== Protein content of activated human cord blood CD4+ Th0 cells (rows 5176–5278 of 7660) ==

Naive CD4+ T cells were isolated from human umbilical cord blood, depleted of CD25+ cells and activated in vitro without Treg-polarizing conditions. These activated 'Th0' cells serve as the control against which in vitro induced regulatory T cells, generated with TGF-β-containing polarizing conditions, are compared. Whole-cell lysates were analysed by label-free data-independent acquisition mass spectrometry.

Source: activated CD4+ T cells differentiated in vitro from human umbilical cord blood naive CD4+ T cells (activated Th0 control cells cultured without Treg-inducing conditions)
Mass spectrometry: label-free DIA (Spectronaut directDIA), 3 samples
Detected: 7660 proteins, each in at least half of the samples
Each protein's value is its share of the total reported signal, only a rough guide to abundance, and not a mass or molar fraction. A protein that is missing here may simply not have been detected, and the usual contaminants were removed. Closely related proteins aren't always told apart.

{"Rank": 5176, "Symbol": "GVINP1", "Accession": "Q7Z2Y8", "Protein": "Interferon-induced very large GTPase 1", "Abundance (ppm)": 4.3}
{"Rank": 5177, "Symbol": "PFDN5", "Accession": "Q99471", "Protein": "Prefoldin subunit 5", "Abundance (ppm)": 4.3}
{"Rank": 5178, "Symbol": "RIC8A", "Accession": "Q9NPQ8", "Protein": "Chaperone Ric-8A", "Abundance (ppm)": 4.3}
{"Rank": 5179, "Symbol": "USP16", "Accession": "Q9Y5T5", "Protein": "Ubiquitin carboxyl-terminal hydrolase 16", "Abundance (ppm)": 4.3}
{"Rank": 5180, "Symbol": "COMMD3", "Accession": "Q9UBI1", "Protein": "COMM domain-containing protein 3", "Abundance (ppm)": 4.3}
{"Rank": 5181, "Symbol": "STARD3", "Accession": "Q14849", "Protein": "StAR-related lipid transfer protein 3", "Abundance (ppm)": 4.3}
{"Rank": 5182, "Symbol": "COG2", "Accession": "Q14746", "Protein": "Conserved oligomeric Golgi complex subunit 2", "Abundance (ppm)": 4.3}
{"Rank": 5183, "Symbol": "PHC3", "Accession": "Q8NDX5", "Protein": "Polyhomeotic-like protein 3", "Abundance (ppm)": 4.3}
{"Rank": 5184, "Symbol": "TARBP1", "Accession": "Q13395", "Protein": "tRNA (guanosine(18)-2'-O)-methyltransferase TARBP1", "Abundance (ppm)": 4.3}
{"Rank": 5185, "Symbol": "ELF4", "Accession": "Q99607", "Protein": "ETS-related transcription factor Elf-4", "Abundance (ppm)": 4.3}
{"Rank": 5186, "Symbol": "CCZ1B/CCZ1", "Accession": "P86790", "Protein": "Vacuolar fusion protein CCZ1 homolog B", "Abundance (ppm)": 4.3}
{"Rank": 5187, "Symbol": "POLE2", "Accession": "P56282", "Protein": "DNA polymerase epsilon subunit 2", "Abundance (ppm)": 4.3}
{"Rank": 5188, "Symbol": "UBXN7", "Accession": "O94888", "Protein": "UBX domain-containing protein 7", "Abundance (ppm)": 4.3}
{"Rank": 5189, "Symbol": "EVI2B", "Accession": "P34910", "Protein": "Protein EVI2B", "Abundance (ppm)": 4.3}
{"Rank": 5190, "Symbol": "CHUK", "Accession": "O15111", "Protein": "Inhibitor of nuclear factor kappa-B kinase subunit alpha", "Abundance (ppm)": 4.3}
{"Rank": 5191, "Symbol": "SLC23A2", "Accession": "Q9UGH3", "Protein": "Solute carrier family 23 member 2", "Abundance (ppm)": 4.3}
{"Rank": 5192, "Symbol": "ZFP36L1", "Accession": "Q07352", "Protein": "mRNA decay activator protein ZFP36L1", "Abundance (ppm)": 4.3}
{"Rank": 5193, "Symbol": "TMEM250", "Accession": "H0YL14", "Protein": "Transmembrane protein 250", "Abundance (ppm)": 4.3}
{"Rank": 5194, "Symbol": "ARMCX2", "Accession": "Q7L311", "Protein": "Armadillo repeat-containing X-linked protein 2", "Abundance (ppm)": 4.3}
{"Rank": 5195, "Symbol": "NHLRC2", "Accession": "Q8NBF2", "Protein": "NHL repeat-containing protein 2", "Abundance (ppm)": 4.3}
{"Rank": 5196, "Symbol": "SERPINB8", "Accession": "P50452", "Protein": "Serpin B8", "Abundance (ppm)": 4.3}
{"Rank": 5197, "Symbol": "PIAS1", "Accession": "O75925", "Protein": "E3 SUMO-protein ligase PIAS1", "Abundance (ppm)": 4.3}
{"Rank": 5198, "Symbol": "ZC3H10", "Accession": "Q96K80", "Protein": "Zinc finger CCCH domain-containing protein 10", "Abundance (ppm)": 4.3}
{"Rank": 5199, "Symbol": "ZPR1", "Accession": "O75312", "Protein": "Zinc finger protein ZPR1", "Abundance (ppm)": 4.3}
{"Rank": 5200, "Symbol": "BRAT1", "Accession": "Q6PJG6", "Protein": "Integrator complex assembly factor BRAT1", "Abundance (ppm)": 4.3}
{"Rank": 5201, "Symbol": "C17orf75", "Accession": "Q9HAS0", "Protein": "Protein Njmu-R1", "Abundance (ppm)": 4.3}
{"Rank": 5202, "Symbol": "DUSP12", "Accession": "Q9UNI6", "Protein": "Dual specificity protein phosphatase 12", "Abundance (ppm)": 4.3}
{"Rank": 5203, "Symbol": "XRCC4", "Accession": "Q13426", "Protein": "DNA repair protein XRCC4", "Abundance (ppm)": 4.3}
{"Rank": 5204, "Symbol": "TNFRSF10B", "Accession": "O14763", "Protein": "Tumor necrosis factor receptor superfamily member 10B", "Abundance (ppm)": 4.3}
{"Rank": 5205, "Symbol": "MARCHF7", "Accession": "Q9H992", "Protein": "E3 ubiquitin-protein ligase MARCHF7", "Abundance (ppm)": 4.3}
{"Rank": 5206, "Symbol": "PEX26", "Accession": "Q7Z412", "Protein": "Peroxisome assembly protein 26", "Abundance (ppm)": 4.3}
{"Rank": 5207, "Symbol": "TRAF2", "Accession": "Q12933", "Protein": "TNF receptor-associated factor 2", "Abundance (ppm)": 4.3}
{"Rank": 5208, "Symbol": "TM7SF3", "Accession": "Q9NS93", "Protein": "Transmembrane 7 superfamily member 3", "Abundance (ppm)": 4.2}
{"Rank": 5209, "Symbol": "AREL1", "Accession": "O15033", "Protein": "Apoptosis-resistant E3 ubiquitin protein ligase 1", "Abundance (ppm)": 4.2}
{"Rank": 5210, "Symbol": "GORASP1", "Accession": "Q9BQQ3", "Protein": "Golgi reassembly-stacking protein 1", "Abundance (ppm)": 4.2}
{"Rank": 5211, "Symbol": "MTHFS", "Accession": "P49914", "Protein": "5-formyltetrahydrofolate cyclo-ligase", "Abundance (ppm)": 4.2}
{"Rank": 5212, "Symbol": "GCC1", "Accession": "Q96CN9", "Protein": "GRIP and coiled-coil domain-containing protein 1", "Abundance (ppm)": 4.2}
{"Rank": 5213, "Symbol": "ABCC4", "Accession": "O15439", "Protein": "ATP-binding cassette sub-family C member 4", "Abundance (ppm)": 4.2}
{"Rank": 5214, "Symbol": "AP1AR", "Accession": "Q63HQ0", "Protein": "AP-1 complex-associated regulatory protein", "Abundance (ppm)": 4.2}
{"Rank": 5215, "Symbol": "NCOA4", "Accession": "Q13772", "Protein": "Nuclear receptor coactivator 4", "Abundance (ppm)": 4.2}
{"Rank": 5216, "Symbol": "CREBBP", "Accession": "Q92793", "Protein": "CREB-binding protein", "Abundance (ppm)": 4.2}
{"Rank": 5217, "Symbol": "TXLNG", "Accession": "Q9NUQ3", "Protein": "Gamma-taxilin", "Abundance (ppm)": 4.2}
{"Rank": 5218, "Symbol": "CAMSAP1", "Accession": "Q5T5Y3", "Protein": "Calmodulin-regulated spectrin-associated protein 1", "Abundance (ppm)": 4.2}
{"Rank": 5219, "Symbol": "SCPEP1", "Accession": "Q9HB40", "Protein": "Retinoid-inducible serine carboxypeptidase", "Abundance (ppm)": 4.2}
{"Rank": 5220, "Symbol": "DAPK3", "Accession": "O43293", "Protein": "Death-associated protein kinase 3", "Abundance (ppm)": 4.2}
{"Rank": 5221, "Symbol": "TRAF3", "Accession": "Q13114", "Protein": "TNF receptor-associated factor 3", "Abundance (ppm)": 4.2}
{"Rank": 5222, "Symbol": "TMOD2", "Accession": "Q9NZR1", "Protein": "Tropomodulin-2", "Abundance (ppm)": 4.2}
{"Rank": 5223, "Symbol": "EMB", "Accession": "Q6PCB8", "Protein": "Embigin", "Abundance (ppm)": 4.2}
{"Rank": 5224, "Symbol": "HDAC7", "Accession": "Q8WUI4", "Protein": "Histone deacetylase 7", "Abundance (ppm)": 4.2}
{"Rank": 5225, "Symbol": "TRIP13", "Accession": "Q15645", "Protein": "Pachytene checkpoint protein 2 homolog", "Abundance (ppm)": 4.2}
{"Rank": 5226, "Symbol": "CD99", "Accession": "P14209", "Protein": "CD99 antigen", "Abundance (ppm)": 4.2}
{"Rank": 5227, "Symbol": "STK38L", "Accession": "Q9Y2H1", "Protein": "Serine/threonine-protein kinase 38-like", "Abundance (ppm)": 4.2}
{"Rank": 5228, "Symbol": "AARSD1", "Accession": "Q9BTE6", "Protein": "Alanyl-tRNA editing protein Aarsd1", "Abundance (ppm)": 4.2}
{"Rank": 5229, "Symbol": "DCP1B", "Accession": "Q8IZD4", "Protein": "mRNA-decapping enzyme 1B", "Abundance (ppm)": 4.2}
{"Rank": 5230, "Symbol": "ZCCHC4", "Accession": "Q9H5U6", "Protein": "rRNA N(6)-adenosine-methyltransferase ZCCHC4", "Abundance (ppm)": 4.2}
{"Rank": 5231, "Symbol": "RASA2", "Accession": "Q15283", "Protein": "Ras GTPase-activating protein 2", "Abundance (ppm)": 4.2}
{"Rank": 5232, "Symbol": "HYCC1", "Accession": "Q9BYI3", "Protein": "Hyccin", "Abundance (ppm)": 4.2}
{"Rank": 5233, "Symbol": "SLC7A6", "Accession": "Q92536", "Protein": "Y+L amino acid transporter 2", "Abundance (ppm)": 4.2}
{"Rank": 5234, "Symbol": "RASSF3", "Accession": "Q86WH2", "Protein": "Ras association domain-containing protein 3", "Abundance (ppm)": 4.2}
{"Rank": 5235, "Symbol": "LRRC57", "Accession": "Q8N9N7", "Protein": "Leucine-rich repeat-containing protein 57", "Abundance (ppm)": 4.2}
{"Rank": 5236, "Symbol": "GMIP", "Accession": "Q9P107", "Protein": "GEM-interacting protein", "Abundance (ppm)": 4.2}
{"Rank": 5237, "Symbol": "CRIPT", "Accession": "Q9P021", "Protein": "Cysteine-rich PDZ-binding protein", "Abundance (ppm)": 4.2}
{"Rank": 5238, "Symbol": "COG3", "Accession": "Q96JB2", "Protein": "Conserved oligomeric Golgi complex subunit 3", "Abundance (ppm)": 4.2}
{"Rank": 5239, "Symbol": "NUDT4", "Accession": "Q9NZJ9", "Protein": "Diphosphoinositol polyphosphate phosphohydrolase 2", "Abundance (ppm)": 4.2}
{"Rank": 5240, "Symbol": "SIRT2", "Accession": "Q8IXJ6", "Protein": "NAD-dependent protein deacetylase sirtuin-2", "Abundance (ppm)": 4.2}
{"Rank": 5241, "Symbol": "LIAS", "Accession": "O43766", "Protein": "Lipoyl synthase, mitochondrial", "Abundance (ppm)": 4.2}
{"Rank": 5242, "Symbol": "ARMC6", "Accession": "Q6NXE6", "Protein": "Armadillo repeat-containing protein 6", "Abundance (ppm)": 4.1}
{"Rank": 5243, "Symbol": "TRIM32", "Accession": "Q13049", "Protein": "E3 ubiquitin-protein ligase TRIM32", "Abundance (ppm)": 4.1}
{"Rank": 5244, "Symbol": "ADI1", "Accession": "Q9BV57", "Protein": "Acireductone dioxygenase", "Abundance (ppm)": 4.1}
{"Rank": 5245, "Symbol": "IAH1", "Accession": "Q2TAA2", "Protein": "Isoamyl acetate-hydrolyzing esterase 1 homolog", "Abundance (ppm)": 4.1}
{"Rank": 5246, "Symbol": "KLHL7", "Accession": "Q8IXQ5", "Protein": "Kelch-like protein 7", "Abundance (ppm)": 4.1}
{"Rank": 5247, "Symbol": "TBK1", "Accession": "Q9UHD2", "Protein": "Serine/threonine-protein kinase TBK1", "Abundance (ppm)": 4.1}
{"Rank": 5248, "Symbol": "RNF31", "Accession": "Q96EP0", "Protein": "E3 ubiquitin-protein ligase RNF31", "Abundance (ppm)": 4.1}
{"Rank": 5249, "Symbol": "ZFYVE26", "Accession": "Q68DK2", "Protein": "Zinc finger FYVE domain-containing protein 26", "Abundance (ppm)": 4.1}
{"Rank": 5250, "Symbol": "RPS6KB2", "Accession": "Q9UBS0", "Protein": "Ribosomal protein S6 kinase beta-2", "Abundance (ppm)": 4.1}
{"Rank": 5251, "Symbol": "HMMR", "Accession": "O75330", "Protein": "Hyaluronan mediated motility receptor", "Abundance (ppm)": 4.1}
{"Rank": 5252, "Symbol": "GTF2A1", "Accession": "P52655", "Protein": "Transcription initiation factor IIA subunit 1", "Abundance (ppm)": 4.1}
{"Rank": 5253, "Symbol": "RABEP1", "Accession": "Q15276", "Protein": "Rab GTPase-binding effector protein 1", "Abundance (ppm)": 4.1}
{"Rank": 5254, "Symbol": "STK39", "Accession": "Q9UEW8", "Protein": "STE20/SPS1-related proline-alanine-rich protein kinase", "Abundance (ppm)": 4.1}
{"Rank": 5255, "Symbol": "OGA", "Accession": "O60502", "Protein": "Protein O-GlcNAcase", "Abundance (ppm)": 4.1}
{"Rank": 5256, "Symbol": "ABHD6", "Accession": "Q9BV23", "Protein": "Monoacylglycerol lipase ABHD6", "Abundance (ppm)": 4.1}
{"Rank": 5257, "Symbol": "DCAF8", "Accession": "Q5TAQ9", "Protein": "DDB1- and CUL4-associated factor 8", "Abundance (ppm)": 4.1}
{"Rank": 5258, "Symbol": "TRPT1", "Accession": "Q86TN4", "Protein": "tRNA 2'-phosphotransferase 1", "Abundance (ppm)": 4.1}
{"Rank": 5259, "Symbol": "UBA5", "Accession": "Q9GZZ9", "Protein": "Ubiquitin-like modifier-activating enzyme 5", "Abundance (ppm)": 4.1}
{"Rank": 5260, "Symbol": "NET1", "Accession": "Q7Z628", "Protein": "Neuroepithelial cell-transforming gene 1 protein", "Abundance (ppm)": 4.1}
{"Rank": 5261, "Symbol": "EFL1", "Accession": "Q7Z2Z2", "Protein": "Elongation factor-like GTPase 1", "Abundance (ppm)": 4.1}
{"Rank": 5262, "Symbol": "NCOA3", "Accession": "Q9Y6Q9", "Protein": "Nuclear receptor coactivator 3", "Abundance (ppm)": 4.1}
{"Rank": 5263, "Symbol": "BLVRB", "Accession": "P30043", "Protein": "Flavin reductase (NADPH)", "Abundance (ppm)": 4.1}
{"Rank": 5264, "Symbol": "CD63", "Accession": "P08962", "Protein": "CD63 antigen", "Abundance (ppm)": 4.1}
{"Rank": 5265, "Symbol": "TRAF4", "Accession": "Q9BUZ4", "Protein": "TNF receptor-associated factor 4", "Abundance (ppm)": 4.1}
{"Rank": 5266, "Symbol": "PAIP1", "Accession": "Q9H074", "Protein": "Polyadenylate-binding protein-interacting protein 1", "Abundance (ppm)": 4.1}
{"Rank": 5267, "Symbol": "LMTK2", "Accession": "Q8IWU2", "Protein": "Serine/threonine-protein kinase LMTK2", "Abundance (ppm)": 4.1}
{"Rank": 5268, "Symbol": "MAPKAPK3", "Accession": "Q16644", "Protein": "MAP kinase-activated protein kinase 3", "Abundance (ppm)": 4.1}
{"Rank": 5269, "Symbol": "IL10RB", "Accession": "Q08334", "Protein": "Interleukin-10 receptor subunit beta", "Abundance (ppm)": 4}
{"Rank": 5270, "Symbol": "ZCCHC17", "Accession": "Q9NP64", "Protein": "Zinc finger CCHC domain-containing protein 17", "Abundance (ppm)": 4}
{"Rank": 5271, "Symbol": "PRELID3B", "Accession": "Q9Y3B1", "Protein": "PRELI domain containing protein 3B", "Abundance (ppm)": 4}
{"Rank": 5272, "Symbol": "ING5", "Accession": "Q8WYH8", "Protein": "Inhibitor of growth protein 5", "Abundance (ppm)": 4}
{"Rank": 5273, "Symbol": "ZNF740", "Accession": "Q8NDX6", "Protein": "Zinc finger protein 740", "Abundance (ppm)": 4}
{"Rank": 5274, "Symbol": "XPR1", "Accession": "Q9UBH6", "Protein": "Solute carrier family 53 member 1", "Abundance (ppm)": 4}
{"Rank": 5275, "Symbol": "ZC3H8", "Accession": "Q8N5P1", "Protein": "Zinc finger CCCH domain-containing protein 8", "Abundance (ppm)": 4}
{"Rank": 5276, "Symbol": "ZDHHC7", "Accession": "Q9NXF8", "Protein": "Palmitoyltransferase ZDHHC7", "Abundance (ppm)": 4}
{"Rank": 5277, "Symbol": "ZNHIT2", "Accession": "Q9UHR6", "Protein": "Zinc finger HIT domain-containing protein 2", "Abundance (ppm)": 4}
{"Rank": 5278, "Symbol": "SMG6", "Accession": "Q86US8", "Protein": "Telomerase-binding protein EST1A", "Abundance (ppm)": 4}